**Tyrosyl-DNA phosphodiesterase 1 (TDP1) in Homo sapiens (entries 1 to 174 of 349)**

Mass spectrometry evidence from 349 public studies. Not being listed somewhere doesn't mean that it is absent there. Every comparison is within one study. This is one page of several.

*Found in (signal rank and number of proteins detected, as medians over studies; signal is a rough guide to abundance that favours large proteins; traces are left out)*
renal proximal tubular epithelial cells (Homo sapiens with BK polyomavirus); #1600 of 7500 (1 study)
LM2 cells; #1600 of 7400 (1 study)
renal proximal tubular epithelial cells; #1800 of 7500 (1 study)
stem cell-derived cerebral organoids; #1600 of 5600 (1 study)
TEX cells; #2000 of 6800 (1 study)
Ishikawa cells; #1500 of 3900 (1 study)
cancer cell lines; #2200 of 7300 (1 study)
iPSC-derived neuronal cells; #2300 of 7600 (1 study)
embryoid bodies; #2200 of 7200 (1 study)
MOLT-4 cells; #2000 of 5600 (2 studies, 2000 to 2100)
OCI-Ly1 cells; #2400 of 7900 (1 study)
SEM cells; #2600 of 8100 (1 study)
B-ALL cells; #1200 of 1800 (1 study)
T2 cells; #2000 of 4700 (1 study)
MDA-MB-231-LM2 cells; #2200 of 5600 (1 study)
NCI-H929 cells; #2700 of 8500 (1 study)
Kasumi-1 cells; #1900 of 4200 (3 studies, 1700 to 3200)
Flp-In T-REx 293 cells; #2700 of 8300 (1 study)
lymphoma cell lines; #2900 of 9100 (1 study)
prostate tumor orthograft (Homo sapiens with Mus musculus); #1700 of 3100 (1 study)
neural stem cells; #2900 of 8400 (2 studies, 1600 to 4200)
urothelial cells (Homo sapiens with BK polyomavirus); #2800 of 7500 (1 study)
NCI-H660 cells; #3200 of 9500 (1 study)
blood neutrophils; #2200 of 4500 (2 studies, 960 to 3400)
CD34+ hematopoietic stem/progenitor cells; #2800 of 7000 (1 study)
SK-BR-3 cells; #2500 of 5700 (2 studies, 1600 to 3400)
JeKo-1 cells; #2500 of 5500 (1 study)
LNCaP cells; #2800 of 6700 (3 studies, 740 to 3100)
ovarian clear cell carcinoma cells; #2700 of 6100 (1 study)
urothelial cells; #3000 of 7500 (1 study)
RC-K8 cells; #3100 of 7800 (1 study)
UM-UC-3 cells; #1900 of 3100 (1 study)
glioma stem cells; #2900 of 7000 (3 studies, 2200 to 4300)
Flp-In 293 cells; #3100 of 7700 (1 study)
embryonic stem cells; #3200 of 8100 (4 studies, 1500 to 5000)
H1299 cells; #3000 of 7500 (2 studies, 2600 to 3500)
OCI-AML2 cells; #2300 of 4400 (2 studies, 1200 to 3500)
fibroblasts (Homo sapiens with Human betaherpesvirus 5); #2900 of 6900 (1 study)
T cells; #2400 of 4400 (3 studies, 1800 to 2700)
OVCAR-8 cells; #2900 of 6600 (1 study)
BT-549 cells; #2800 of 6100 (2 studies, 2300 to 3300)
Mast97 cells; #3300 of 8700 (1 study)
T-REx-293 cells; #3400 of 8900 (1 study)
epithelial cells; #1900 of 2900 (1 study)
esophagus; #2100 of 3400 (1 study)
JJN-3 cells; #3300 of 8400 (1 study)
umbilical vein endothelial cells; #2900 of 6500 (1 study)
naive T cells; #2700 of 5400 (1 study)
TIG-3 cells; #3000 of 6700 (1 study)
T-ALL cells; #2600 of 4800 (2 studies, 1200 to 3900)
mobilized peripheral blood CD34+ cells; #3400 of 8300 (1 study)
Jurkat cells; #3100 of 6700 (12 studies, middle half 2700 to 3900)
neural progenitor cells; #3200 of 7300 (3 studies, 3100 to 3800)
HEK293 Flp-In cells; #3500 of 8400 (1 study)
U-87 MG cells; #3300 of 7400 (3 studies, 1300 to 4000)
iPSC-derived neurons; #3500 of 8200 (2 studies, 2200 to 4700)
MDA-MB-231 cells; #2900 of 5800 (16 studies, middle half 2400 to 4100)
MM6 cells; #3000 of 5900 (1 study)
MV4-11 cells; #3200 of 6700 (5 studies, 2500 to 4000)
1BR3-hTERT cells; #3300 of 7400 (1 study)
leukemic stem/progenitor cells; #3400 of 7800 (1 study)
T24 cells; #3400 of 7700 (2 studies, 3000 to 3900)
HFFF-TERT fibroblasts (Homo sapiens with human cytomegalovirus); #3000 of 5800 (1 study)
GSC456 glioblastoma stem cells; #3300 of 7000 (1 study)
CD4+ T cells; #3500 of 7700 (2 studies, 2000 to 4900)
A549 cells (Homo sapiens with Simian adenovirus Y25 with Severe acute respiratory syndrome coronavirus 2); #3200 of 6400 (1 study)
DU145 cells; #3100 of 6000 (1 study)
prostate cancer cells; #3900 of 9600 (1 study)
cervical squamous cell carcinoma cells; #3200 of 6300 (1 study)
trophectoderm-like cells; #3700 of 8600 (1 study)
RKO cells; #3400 of 7000 (5 studies, 2000 to 4000)
peripheral blood mononuclear cells; #3100 of 6100 (4 studies, 2200 to 4400)
PSN1 cells; #3800 of 8900 (1 study)
HFFF-TERT fibroblasts (Homo sapiens with Human betaherpesvirus 5); #3400 of 7000 (2 studies, 2100 to 4600)
MAST109 cells; #3800 of 8700 (1 study)
memory T cells; #3000 of 5500 (1 study)
osteosarcoma cells; #3500 of 7100 (1 study)
U937 cells; #3000 of 5400 (6 studies, 1300 to 3400)
SIG-M5 cells; #3100 of 5800 (1 study)
PC-3 cells; #3900 of 9000 (1 study)
OCI-AML3 cells; #3300 of 6000 (1 study)
PLB-985 cells; #3200 of 5900 (1 study)
KCNR cells; #4000 of 8700 (1 study)
MelJuSo cells; #3500 of 6700 (1 study)
U1 cells (Homo sapiens with Human immunodeficiency virus 1); #3400 of 6400 (1 study)
SUM159PT cells; #3400 of 6400 (3 studies, 2700 to 4100)
BT-474 cells; #3300 of 6100 (3 studies, 2300 to 4200)
cultured breast cell line; #3600 of 6900 (1 study)
Mono-Mac-6 cells; #3300 of 6000 (1 study)
SH-SY5Y cells; #3900 of 8100 (8 studies, middle half 3500 to 4100)
HMC3 cells; #3900 of 8200 (1 study)
AML cells; #3300 of 5800 (4 studies, 2600 to 4100)
MCF10A cells; #3700 of 7500 (2 studies, 2400 to 5100)
OCI-AML5 cells; #3300 of 5900 (1 study)
iPSC-derived neural cells; #3900 of 8300 (1 study)
induced pluripotent stem cells; #3800 of 7800 (11 studies, middle half 2900 to 4200)
KM12 cells; #3500 of 6700 (1 study)
fibroblasts (Homo sapiens with human cytomegalovirus); #3500 of 6600 (1 study)
SD-1 cells; #3300 of 5700 (1 study)
NALM-6 cells; #3900 of 8100 (1 study)
NB1 cells; #4000 of 8300 (2 studies, 3500 to 4400)
VCaP cells; #3700 of 7100 (1 study)
HL-60 cells; #3300 of 5700 (3 studies, 2800 to 3400)
ME-1 cells; #3300 of 5800 (1 study)
iPSC-derived cardiomyocyte differentiation culture; #2900 of 4400 (1 study)
SK-MEL-147 cells; #3900 of 8000 (1 study)
D283 Med cells; #4300 of 9600 (1 study)
NB4 cells; #3400 of 6000 (1 study)
induced neurons; #3900 of 8000 (2 studies, 2000 to 5800)
HEK293T cells; #3700 of 7200 (18 studies, middle half 3200 to 4200)
bone marrow plasma cells; #3400 of 5900 (1 study)
lung microvascular endothelial cells; #3000 of 4600 (1 study)
A549-ACE2 cells (Homo sapiens with Severe acute respiratory syndrome coronavirus 2); #3500 of 6300 (1 study)
MCF7 and T47D cells; #3800 of 7400 (1 study)
BLM cells; #3900 of 7700 (1 study)
KG-1a cells; #3400 of 6000 (1 study)
MEG-01 cells; #3800 of 7400 (1 study)
THP-1 cells; #3400 of 6000 (8 studies, middle half 3200 to 3500)
A-498 cells; #3800 of 7400 (1 study)
A549-ACE2 cells; #3600 of 6300 (1 study)
iPSC-derived microglia; #3700 of 6700 (2 studies, 2600 to 4800)
cerebral organoids; #3600 of 6500 (6 studies, 2700 to 5100)
iPSC-derived endothelial cells; #3700 of 6700 (1 study)
telencephalic organoids; #3500 of 5900 (1 study)
MIA PaCa-2 cells; #3800 of 7000 (1 study)
Ramos cells; #3700 of 6700 (2 studies, 3600 to 3800)
PL-21 cells; #3400 of 5700 (1 study)
H441 cells; #4000 of 7700 (2 studies, 3600 to 4500)
NCI-H1568 cells; #3900 of 7200 (1 study)
RS4;11 cells; #3500 of 5800 (1 study)
MM.1S cells; #3800 of 7000 (3 studies, 3400 to 4300)
double-positive cells; #3500 of 5800 (1 study)
CD8+ CAR-T cells; #3700 of 6400 (1 study)
MOLM-13 cells; #4000 of 7600 (2 studies, 3800 to 4200)
HaCaT cells (Homo sapiens with Human alphaherpesvirus 1); #3700 of 6600 (1 study)
MDA-MB-468 cells; #4200 of 8200 (2 studies, 2600 to 5700)
giant cell tumor of bone cells; #3900 of 7000 (1 study)
neurons; #3500 of 5800 (1 study)
Merkel cell carcinoma xenograft tumor (Homo sapiens with Mus musculus); #4800 of 11000 (1 study)
MFM223 and MDA-MB-231 cells; #3900 of 6900 (1 study)
KG-1 cells; #3600 of 6000 (1 study)
HEK293 cells; #4000 of 7200 (20 studies, middle half 3100 to 4300)
HEL92.1.7 cells; #3600 of 5800 (1 study)
colon cancer cells; #3700 of 6100 (1 study)
HaCaT cells; #4300 of 8400 (3 studies, 3800 to 4900)
CD4+CCR6- T cells; #3300 of 5000 (1 study)
foreskin fibroblasts; #4000 of 7200 (1 study)
bone marrow mesenchymal stem cells; #4000 of 7100 (1 study)
T47D cells; #3700 of 6200 (2 studies, 2700 to 4700)
fibroblasts; #4000 of 7000 (2 studies, 3400 to 4500)
hTERT RPE-1 cells; #4200 of 7800 (2 studies, 3400 to 5100)
brain endothelial cells; #4400 of 8500 (1 study)
SET-2 cells; #3700 of 5900 (1 study)
A2780 cells; #4100 of 7300 (1 study)
SW480 cells; #4400 of 8200 (4 studies, 4000 to 5600)
neutrophils; #3400 of 5000 (1 study)
EOL-1 cells; #3700 of 5900 (1 study)
iPSC-derived myoblasts; #3700 of 5700 (1 study)
osteoblasts; #4100 of 7100 (1 study)
OV81.2 cells; #4100 of 7200 (1 study)
NCI-H2030 cells; #4300 of 7900 (1 study)
LS180 cells; #5100 of 11000 (1 study)
SW620 cells; #4300 of 7900 (1 study)
293T cells; #4300 of 7600 (1 study)
SW1990 cells; #4100 of 7000 (1 study)
293T cells (Homo sapiens with Severe acute respiratory syndrome coronavirus 2); #4300 of 7600 (1 study)
medulloblastoma; #4300 of 7700 (2 studies, 3700 to 5000)
iPSC-derived cardiomyocytes; #4600 of 8600 (2 studies, 3100 to 6000)
LP-1 cells; #4500 of 8100 (1 study)
SKM-1 cells; #3900 of 6000 (1 study)
MEL202 R625G-DEG cells; #4500 of 7900 (1 study)
U2OS cells; #4700 of 8700 (3 studies, 3700 to 5000)
LS1034 cells; #4500 of 7900 (1 study)
aortic endothelial cells; #4700 of 8600 (1 study)